Blood plasma proteome of adults with rheumatoid arthritis

Peripheral venous blood was drawn from people with anticitrullinated protein antibody-positive rheumatoid arthritis shortly after fluid was drained from an inflamed joint. Plasma was prepared either by plain centrifugation or during Ficoll isolation of blood mononuclear cells, then digested and measured by data-independent label-free mass spectrometry. It serves as the blood reference for the paired joint fluid.

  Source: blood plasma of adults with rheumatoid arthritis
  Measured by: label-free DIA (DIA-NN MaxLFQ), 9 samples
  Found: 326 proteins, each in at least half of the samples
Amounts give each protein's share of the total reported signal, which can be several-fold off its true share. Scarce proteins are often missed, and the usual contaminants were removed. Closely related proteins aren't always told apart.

  ALB (Albumin) | 290000 ppm
  SERPINA1 (Alpha-1-antitrypsin) | 72000 ppm
  APOA1 (Apolipoprotein A-I) | 70000 ppm
  IGHG1 (Immunoglobulin heavy constant gamma 1) | 60000 ppm
  HP/HPR (Haptoglobin) | 41000 ppm
  HPX (Hemopexin) | 37000 ppm
  TF (Serotransferrin) | 32000 ppm
  C3 (Complement C3) | 26000 ppm
  APOA2 (Apolipoprotein A-II) | 26000 ppm
  SERPINA3 (Alpha-1-antichymotrypsin) | 25000 ppm
  A2M (Alpha-2-macroglobulin) | 13000 ppm
  FGA (Fibrinogen alpha chain) | 13000 ppm
  CP (Ceruloplasmin) | 12000 ppm
  IGHG3 (Immunoglobulin heavy constant gamma 3) | 12000 ppm
  FGB (Fibrinogen beta chain) | 11000 ppm
  IGHA1 (Immunoglobulin heavy constant alpha 1) | 11000 ppm
  APOC3 (Apolipoprotein C-III) | 10000 ppm
  FGG (Fibrinogen gamma chain) | 8200 ppm
  IGKC (Immunoglobulin kappa constant) | 7900 ppm
  APOB (Apolipoprotein B-100) | 7400 ppm
  AHSG (Alpha-2-HS-glycoprotein) | 7200 ppm
  ITIH4 (Inter-alpha-trypsin inhibitor heavy chain H4) | 7000 ppm
  C4A/C4B (Complement C4-A) | 6900 ppm
  VTN (Vitronectin) | 6800 ppm
  CLU (Clusterin) | 6600 ppm
  SERPING1 (Plasma protease C1 inhibitor) | 6300 ppm
  GC (Vitamin D-binding protein) | 5700 ppm
  A1BG (Alpha-1B-glycoprotein) | 5600 ppm
  IGLC2/IGLC3 (Immunoglobulin lambda constant 2) | 5300 ppm
  KNG1 (Kininogen-1) | 5100 ppm
  CFB (Complement factor B) | 4800 ppm
  IGLL5 (Immunoglobulin lambda-like polypeptide 5) | 4700 ppm
  SERPINC1 (Antithrombin-III) | 4200 ppm
  IGHG4 (Immunoglobulin heavy constant gamma 4) | 4100 ppm, seen in 8 of 9
  HRG (Histidine-rich glycoprotein) | 3900 ppm
  ITIH2 (Inter-alpha-trypsin inhibitor heavy chain H2) | 3900 ppm
  APOA4 (Apolipoprotein A-IV) | 3900 ppm
  AGT (Angiotensinogen) | 3800 ppm
  F2 (Prothrombin) | 3800 ppm
  IGHM (Immunoglobulin heavy constant mu) | 3700 ppm
  SAA4 (Serum amyloid A-4 protein) | 3600 ppm
  SERPIND1 (Heparin cofactor 2) | 3500 ppm
  C4BPA (C4b-binding protein alpha chain) | 3400 ppm
  TTR (Transthyretin) | 3200 ppm
  LRG1 (Leucine-rich alpha-2-glycoprotein) | 3200 ppm
  PLG (Plasminogen) | 2900 ppm
  APOC2 (Apolipoprotein C-II) | 2600 ppm
  AMBP (Protein AMBP) | 2400 ppm
  ITIH1 (Inter-alpha-trypsin inhibitor heavy chain H1) | 2400 ppm
  APOC1 (Apolipoprotein C-I) | 2300 ppm
  IGLC7 (Immunoglobulin lambda constant 7) | 2300 ppm
  C9 (Complement component C9) | 2200 ppm
  APOE (Apolipoprotein E) | 2200 ppm
  IGKV3-20 (Immunoglobulin kappa variable 3-20) | 2100 ppm
  IGKV3-7 (Probable non-functional immunoglobulin kappa variable 3-7) | 2000 ppm
  ORM1 (Alpha-1-acid glycoprotein 1) | 1900 ppm
  SERPINF2 (Alpha-2-antiplasmin) | 1800 ppm
  IGHG2 (Immunoglobulin heavy constant gamma 2) | 1700 ppm
  PON1 (Serum paraoxonase/arylesterase 1) | 1500 ppm
  SERPINA6 (Corticosteroid-binding globulin) | 1500 ppm
  HBA1 (Hemoglobin subunit alpha) | 1500 ppm
  TGFBI (Transforming growth factor-beta-induced protein ig-h3) | 1400 ppm
  CD5L (CD5 antigen-like) | 1400 ppm
  C5 (Complement C5) | 1400 ppm
  CFH (Complement factor H) | 1400 ppm
  GSN (Gelsolin) | 1300 ppm
  APOH (Beta-2-glycoprotein 1) | 1300 ppm
  C4B (Complement C4-B) | 1300 ppm
  HPR (Haptoglobin-related protein) | 1300 ppm
  AFM (Afamin) | 1300 ppm
  C1QA (Complement C1q subcomponent subunit A) | 1200 ppm
  IGKV3D-11/IGKV3-11 (Immunoglobulin kappa variable 3D-11) | 1200 ppm
  C1S (Complement C1s subcomponent) | 1200 ppm
  APOM (Apolipoprotein M) | 1200 ppm
  CFI (Complement factor I) | 1200 ppm
  IGHD (Immunoglobulin heavy constant delta) | 1100 ppm
  IGHV4-34 (Immunoglobulin heavy variable 4-34) | 1000 ppm
  C1QC (Complement C1q subcomponent subunit C) | 1000 ppm
  KLKB1 (Plasma kallikrein) | 950 ppm
  CPN2 (Carboxypeptidase N subunit 2) | 930 ppm
  HBD/HBB (Hemoglobin subunit delta) | 880 ppm
  ITIH3 (Inter-alpha-trypsin inhibitor heavy chain H3) | 880 ppm
  F12 (Coagulation factor XII) | 860 ppm
  C8B (Complement component C8 beta chain) | 830 ppm
  C1QB (Complement C1q subcomponent subunit B) | 790 ppm
  PROS1 (Vitamin K-dependent protein S) | 790 ppm
  APOL1 (Apolipoprotein L1) | 770 ppm
  PGLYRP2 (N-acetylmuramoyl-L-alanine amidase) | 770 ppm
  IGLV1-47 (Immunoglobulin lambda variable 1-47) | 750 ppm
  LUM (Lumican) | 750 ppm
  C8A (Complement component C8 alpha chain) | 740 ppm
  SAA1/SAA2 (Serum amyloid A-1 protein) | 700 ppm
  IGHV3-7 (Immunoglobulin heavy variable 3-7) | 700 ppm
  HBB (Hemoglobin subunit beta) | 700 ppm
  PON3 (Serum paraoxonase/lactonase 3) | 690 ppm
  IGKV4-1 (Immunoglobulin kappa variable 4-1) | 670 ppm
  C1R (Complement C1r subcomponent) | 640 ppm
  SERPINF1 (Pigment epithelium-derived factor) | 620 ppm
  IGFALS (Insulin-like growth factor-binding protein complex acid labile subunit) | 590 ppm
  GPX3 (Glutathione peroxidase 3) | 570 ppm
  PPBP (Platelet basic protein) | 550 ppm
  IGHV3-49 (Immunoglobulin heavy variable 3-49) | 550 ppm
  FCN3 (Ficolin-3) | 540 ppm
  APOD (Apolipoprotein D) | 520 ppm
  IGKV3D-20/IGKV3-20 (Immunoglobulin kappa variable 3D-20) | 510 ppm
  SAA2 (Serum amyloid A-2 protein) | 490 ppm
  C7 (Complement component C7) | 490 ppm
  SERPINA4 (Kallistatin) | 470 ppm
  C6 (Complement component C6) | 460 ppm
  F10 (Coagulation factor X) | 460 ppm
  IGHV3-74 (Immunoglobulin heavy variable 3-74) | 430 ppm
  POTEI/ACTB/ACTG1/… (POTE ankyrin domain family member I) | 430 ppm
  LBP (Lipopolysaccharide-binding protein) | 410 ppm
  HABP2 (Factor VII-activating protease) | 400 ppm
  C8G (Complement component C8 gamma chain) | 380 ppm
  IGKV1-5 (Immunoglobulin kappa variable 1-5) | 350 ppm
  SELENOP (Selenoprotein P) | 340 ppm
  ORM2 (Alpha-1-acid glycoprotein 2) | 340 ppm
  C2 (Complement C2) | 340 ppm
  IGHV2-70D (Immunoglobulin heavy variable 2-70D) | 340 ppm, seen in 8 of 9
  CPN1 (Carboxypeptidase N catalytic chain) | 330 ppm
  PZP (Pregnancy zone protein) | 330 ppm, seen in 8 of 9
  CRP (C-reactive protein) | 320 ppm, seen in 8 of 9
  CPB2 (Carboxypeptidase B2) | 320 ppm
  ACTB/ACTG1 (Actin, cytoplasmic 1) | 310 ppm
  IGHV5-51 (Immunoglobulin heavy variable 5-51) | 290 ppm
  IGHV3-33 (Immunoglobulin heavy variable 3-33) | 280 ppm
  TLN1 (Talin-1) | 280 ppm, seen in 8 of 9
  JCHAIN (Immunoglobulin J chain) | 280 ppm
  CLEC3B (Tetranectin) | 280 ppm
  IGLV7-46/IGLV7-43 (Immunoglobulin lambda variable 7-46) | 280 ppm
  GPLD1 (Phosphatidylinositol-glycan-specific phospholipase D) | 270 ppm
  IGHV3-64D (Immunoglobulin heavy variable 3-64D) | 270 ppm
  FBLN1 (Fibulin-1) | 260 ppm
  SHBG (Sex hormone-binding globulin) | 250 ppm
  IGKV1-17 (Immunoglobulin kappa variable 1-17) | 230 ppm
  SERPINA7 (Thyroxine-binding globulin) | 220 ppm
  GPI (Glucose-6-phosphate isomerase) | 220 ppm
  F9 (Coagulation factor IX) | 220 ppm
  IGLV3-27 (Immunoglobulin lambda variable 3-27) | 220 ppm
  CFP (Properdin) | 200 ppm
  IGLV1-51 (Immunoglobulin lambda variable 1-51) | 200 ppm
  CD14 (Monocyte differentiation antigen CD14) | 190 ppm
  PLCH1 (1-phosphatidylinositol 4,5-bisphosphate phosphodiesterase eta-1) | 180 ppm
  CFD (Complement factor D) | 180 ppm
  MBL2 (Mannose-binding protein C) | 180 ppm
  BCHE (Cholinesterase) | 180 ppm
  BTD (Biotinidase) | 180 ppm
  IGKV3D-15 (Immunoglobulin kappa variable 3D-15) | 180 ppm
  PRG4 (Proteoglycan 4) | 170 ppm
  MASP2 (Mannan-binding lectin serine protease 2) | 170 ppm
  IGLV3-21 (Immunoglobulin lambda variable 3-21) | 160 ppm, seen in 8 of 9
  IGLV2-11/IGLV2-8 (Immunoglobulin lambda variable 2-11) | 160 ppm
  IGFBP3 (Insulin-like growth factor-binding protein 3) | 160 ppm
  ECM1 (Extracellular matrix protein 1) | 160 ppm
  F13A1 (Coagulation factor XIII A chain) | 160 ppm
  C1RL (Complement C1r subcomponent-like protein) | 150 ppm
  FN1 (Fibronectin) | 150 ppm
  APOC4 (Apolipoprotein C-IV) | 150 ppm
  IGLV8-61 (Immunoglobulin lambda variable 8-61) | 150 ppm
  CFHR3 (Complement factor H-related protein 3) | 150 ppm
  IGKV2-30 (Immunoglobulin kappa variable 2-30) | 150 ppm
  ATRN (Attractin) | 140 ppm
  LCAT (Phosphatidylcholine-sterol acyltransferase) | 140 ppm
  PROZ (Vitamin K-dependent protein Z) | 140 ppm
  SERPINA10 (Protein Z-dependent protease inhibitor) | 140 ppm
  CNDP1 (Beta-Ala-His dipeptidase) | 140 ppm
  LGALS3BP (Galectin-3-binding protein) | 140 ppm
  CST3 (Cystatin-C) | 140 ppm
  PROC (Vitamin K-dependent protein C) | 130 ppm
  CFHR1 (Complement factor H-related protein 1) | 130 ppm
  LPA (Apolipoprotein(a)) | 130 ppm
  FETUB (Fetuin-B) | 130 ppm
  C4BPB (C4b-binding protein beta chain) | 130 ppm
  IGHV3-15 (Immunoglobulin heavy variable 3-15) | 130 ppm
  PCYOX1 (Prenylcysteine oxidase 1) | 120 ppm
  ACTC1 (Actin, alpha cardiac muscle 1) | 120 ppm, seen in 8 of 9
  IGHV3-30/IGHV3-30-5 (Immunoglobulin heavy variable 3-30) | 120 ppm
  THBS1 (Thrombospondin-1) | 120 ppm
  F11 (Coagulation factor XI) | 120 ppm
  PLTP (Phospholipid transfer protein) | 120 ppm
  AZGP1 (Zinc-alpha-2-glycoprotein) | 120 ppm
  LCP1 (Plastin-2) | 110 ppm
  CFHR2 (Complement factor H-related protein 2) | 110 ppm
  F5 (Coagulation factor V) | 110 ppm
  MASP1 (Mannan-binding lectin serine protease 1) | 110 ppm
  HGFAC (Hepatocyte growth factor activator serine protease) | 100 ppm
  IGHV1-18 (Immunoglobulin heavy variable 1-18) | 100 ppm
  SPTB (Spectrin beta chain, erythrocytic) | 99 ppm
  IGHA2 (Immunoglobulin heavy constant alpha 2) | 99 ppm
  FCN2 (Ficolin-2) | 93 ppm
  IGLV3-10 (Immunoglobulin lambda variable 3-10) | 93 ppm
  CAMP (Cathelicidin antimicrobial peptide) | 92 ppm
  LYZ (Lysozyme C) | 92 ppm
  CRTAC1 (Cartilage acidic protein 1) | 92 ppm
  IGLV4-69 (Immunoglobulin lambda variable 4-69) | 87 ppm
  B2M (Beta-2-microglobulin) | 85 ppm
  PF4 (Platelet factor 4) | 85 ppm
  PFN1 (Profilin-1) | 84 ppm
  CD44 (CD44 antigen) | 82 ppm
  APOF (Apolipoprotein F) | 81 ppm
  EFEMP1 (EGF-containing fibulin-like extracellular matrix protein 1) | 79 ppm
  QSOX1 (Sulfhydryl oxidase 1) | 78 ppm
  IGLV3-19 (Immunoglobulin lambda variable 3-19) | 75 ppm
  SERPINA5 (Plasma serine protease inhibitor) | 72 ppm
  CFHR5 (Complement factor H-related protein 5) | 71 ppm
  SELL (L-selectin) | 71 ppm
  CETP (Cholesteryl ester transfer protein) | 71 ppm
  IGHV2-26 (Immunoglobulin heavy variable 2-26) | 65 ppm
  AHNAK (Neuroblast differentiation-associated protein AHNAK) | 63 ppm
  IGLV3-9/IGLV3-21 (Immunoglobulin lambda variable 3-9) | 62 ppm
  TAGLN2 (Transgelin-2) | 60 ppm, seen in 8 of 9
  MST1 (Hepatocyte growth factor-like protein) | 57 ppm
  CDH5 (Cadherin-5) | 54 ppm
  ARF3/ARF1 (ADP-ribosylation factor 3) | 52 ppm, seen in 7 of 9
  PI16 (Peptidase inhibitor 16) | 51 ppm
  IGHV3-9/IGHV3-43D (Immunoglobulin heavy variable 3-9) | 50 ppm
  TALDO1 (Transaldolase) | 49 ppm, seen in 6 of 9
  IGHV2-5 (Immunoglobulin heavy variable 2-5) | 48 ppm, seen in 8 of 9
  FGL1 (Fibrinogen-like protein 1) | 47 ppm, seen in 8 of 9
  ALDOC (Fructose-bisphosphate aldolase C) | 46 ppm, seen in 7 of 9
  VASN (Vasorin) | 46 ppm
  APMAP (Adipocyte plasma membrane-associated protein) | 46 ppm
  RBP4 (Retinol-binding protein 4) | 45 ppm
  COL6A3 (Collagen alpha-3(VI) chain) | 44 ppm, seen in 8 of 9
  F13B (Coagulation factor XIII B chain) | 44 ppm
  GAPDH (Glyceraldehyde-3-phosphate dehydrogenase) | 44 ppm, seen in 8 of 9
  PGK1 (Phosphoglycerate kinase 1) | 43 ppm
  IGKV2D-24/IGKV2-24 (Probable non-functional immunoglobulin kappa variable 2D-24) | 43 ppm
  IGLV2-18 (Immunoglobulin lambda variable 2-18) | 41 ppm
  COLEC11 (Collectin-11) | 40 ppm
  FCGR3A (Low affinity immunoglobulin gamma Fc region receptor III-A) | 40 ppm
  SOD3 (Extracellular superoxide dismutase [Cu-Zn]) | 40 ppm
  ALDOA (Fructose-bisphosphate aldolase A) | 38 ppm, seen in 8 of 9
  THBS4 (Thrombospondin-4) | 38 ppm
  HSPA5 (Endoplasmic reticulum chaperone BiP) | 38 ppm
  IGFBP4 (Insulin-like growth factor-binding protein 4) | 38 ppm, seen in 8 of 9
  IL1RAP (Interleukin-1 receptor accessory protein) | 37 ppm
  FERMT3 (Fermitin family homolog 3) | 37 ppm, seen in 7 of 9
  PTGDS (Prostaglandin-H2 D-isomerase) | 36 ppm
  VWF (von Willebrand factor) | 36 ppm
  TNXB (Tenascin-X) | 35 ppm
  RAP1B (Ras-related protein Rap-1b) | 33 ppm, seen in 8 of 9
  VIM (Vimentin) | 33 ppm, seen in 7 of 9
  VCAM1 (Vascular cell adhesion protein 1) | 33 ppm
  PCOLCE (Procollagen C-endopeptidase enhancer 1) | 32 ppm
  COMP (Cartilage oligomeric matrix protein) | 32 ppm
  TPM4 (Tropomyosin alpha-4 chain) | 32 ppm, seen in 8 of 9
  LYVE1 (Lymphatic vessel endothelial hyaluronic acid receptor 1) | 31 ppm
  PPIA (Peptidyl-prolyl cis-trans isomerase A) | 31 ppm
  IGHV3-64/IGHV3-43/IGHV3-38/… (Immunoglobulin heavy variable 3-64) | 30 ppm
  PLXDC2 (Plexin domain-containing protein 2) | 30 ppm
  CD163 (Scavenger receptor cysteine-rich type 1 protein M130) | 30 ppm
  TUBA4A (Tubulin alpha-4A chain) | 30 ppm, seen in 8 of 9
  RAB35 (Ras-related protein Rab-35) | 29 ppm, seen in 8 of 9
  ICAM2 (Intercellular adhesion molecule 2) | 28 ppm
  ENO1 (Alpha-enolase) | 28 ppm, seen in 8 of 9
  PRG2 (Bone marrow proteoglycan) | 28 ppm
  FCGR3B/FCGR3A (Low affinity immunoglobulin gamma Fc region receptor III-B) | 28 ppm
  CTSD (Cathepsin D) | 28 ppm
  YWHAZ (14-3-3 protein zeta/delta) | 25 ppm, seen in 8 of 9
  CTSZ (Cathepsin Z) | 25 ppm, seen in 7 of 9
  TXN (Thioredoxin) | 25 ppm, seen in 8 of 9
  CALR (Calreticulin) | 25 ppm, seen in 7 of 9
  PROCR (Endothelial protein C receptor) | 23 ppm
  CHL1 (Neural cell adhesion molecule L1-like protein) | 23 ppm
  F7 (Coagulation factor VII) | 23 ppm
  ACTN1 (Alpha-actinin-1) | 22 ppm, seen in 7 of 9
  SH3BGRL3 (SH3 domain-binding glutamic acid-rich-like protein 3) | 22 ppm, seen in 8 of 9
  PKM (Pyruvate kinase PKM) | 22 ppm, seen in 7 of 9
  CTSG (Cathepsin G) | 22 ppm, seen in 8 of 9
  ADIPOQ (Adiponectin) | 22 ppm
  VCL (Vinculin) | 21 ppm, seen in 8 of 9
  ICAM1 (Intercellular adhesion molecule 1) | 21 ppm
  CLIC1 (Chloride intracellular channel protein 1) | 21 ppm, seen in 8 of 9
  MMP3 (Stromelysin-1) | 21 ppm, seen in 6 of 9
  VCAN (Versican core protein) | 20 ppm, seen in 6 of 9
  EZR/MSN (Ezrin) | 20 ppm, seen in 7 of 9
  POSTN (Periostin) | 19 ppm
  IGHV4-4 (Immunoglobulin heavy variable 4-4) | 18 ppm, seen in 7 of 9
  SPP2 (Secreted phosphoprotein 24) | 18 ppm
  RNH1 (Ribonuclease inhibitor) | 18 ppm, seen in 5 of 9
  MMP2 (72 kDa type IV collagenase) | 18 ppm
  CFL1 (Cofilin-1) | 17 ppm, seen in 8 of 9
  FLNA (Filamin-A) | 17 ppm
  LDHB (L-lactate dehydrogenase B chain) | 17 ppm
  TUBA1A (Tubulin alpha-1A chain) | 17 ppm, seen in 6 of 9
  ACSL1 (Long-chain-fatty-acid--CoA ligase 1) | 17 ppm
  IGHV1-69 (Immunoglobulin heavy variable 1-69) | 17 ppm
  LTA4H (Leukotriene A-4 hydrolase) | 16 ppm, seen in 6 of 9
  RHOA (Transforming protein RhoA) | 16 ppm, seen in 8 of 9
  IGFBP6 (Insulin-like growth factor-binding protein 6) | 16 ppm
  WDR1 (WD repeat-containing protein 1) | 16 ppm, seen in 7 of 9
  GLIPR2 (Golgi-associated plant pathogenesis-related protein 1) | 16 ppm
  MYH9 (Myosin-9) | 16 ppm, seen in 5 of 9
  FCGBP (IgGFc-binding protein) | 16 ppm, seen in 8 of 9
  PGAM1 (Phosphoglycerate mutase 1) | 16 ppm, seen in 7 of 9
  RARRES2 (Retinoic acid receptor responder protein 2) | 16 ppm
  MSN (Moesin) | 15 ppm, seen in 7 of 9
  TIMP1 (Metalloproteinase inhibitor 1) | 14 ppm, seen in 8 of 9
  LDHA (L-lactate dehydrogenase A chain) | 13 ppm, seen in 7 of 9
  GSTO1 (Glutathione S-transferase omega-1) | 12 ppm, seen in 8 of 9
  RNASE4 (Ribonuclease 4) | 12 ppm, seen in 8 of 9
  LMAN2 (Vesicular integral-membrane protein VIP36) | 12 ppm, seen in 6 of 9
  TFRC (Transferrin receptor protein 1) | 12 ppm, seen in 6 of 9
  PARVB (Beta-parvin) | 11 ppm, seen in 7 of 9
  UBB/UBC/RPS27A/… (Polyubiquitin-B) | 11 ppm
  FMOD (Fibromodulin) | 9.9 ppm, seen in 5 of 9
  DEFA1/DEFA3 (Neutrophil defensin 1) | 9.3 ppm, seen in 5 of 9
  PRDX6 (Peroxiredoxin-6) | 9.2 ppm, seen in 5 of 9
  ISLR (Immunoglobulin superfamily containing leucine-rich repeat protein) | 8.8 ppm
  VNN1 (Pantetheinase) | 8.4 ppm, seen in 8 of 9
  ABI3BP (Target of Nesh-SH3) | 8.2 ppm, seen in 7 of 9
  HSP90B1 (Endoplasmin) | 8.2 ppm, seen in 6 of 9
  GSTP1 (Glutathione S-transferase P) | 7.9 ppm, seen in 5 of 9
  TPI1 (Triosephosphate isomerase) | 7.1 ppm, seen in 6 of 9
  YWHAE (14-3-3 protein epsilon) | 7.1 ppm, seen in 5 of 9
  CAP1 (Adenylyl cyclase-associated protein 1) | 6.8 ppm, seen in 5 of 9
  LRP1 (Prolow-density lipoprotein receptor-related protein 1) | 6.8 ppm, seen in 8 of 9
  CORO1A (Coronin-1A) | 6.1 ppm, seen in 6 of 9
  IGHV5-10-1 (Immunoglobulin heavy variable 5-10-1) | 5.7 ppm, seen in 6 of 9
  H1-4/H1-3/H1-2 (Histone H1.4) | 4.9 ppm, seen in 5 of 9
  ACTN4 (Alpha-actinin-4) | 3.3 ppm, seen in 5 of 9
  TYMP (Thymidine phosphorylase) | 3.1 ppm, seen in 5 of 9
  VASP (Vasodilator-stimulated phosphoprotein) | 2.5 ppm, seen in 5 of 9
  BASP1 (Brain acid soluble protein 1) | 2.1 ppm, seen in 7 of 9

Albumin, alpha-1-antitrypsin, apolipoproteins, immunoglobulins, haptoglobin and complement lead the list, as expected for plasma. The acute-phase protein alpha-1-antichymotrypsin ranks high, and leucine-rich alpha-2-glycoprotein is also present, in line with systemic inflammation in these patients.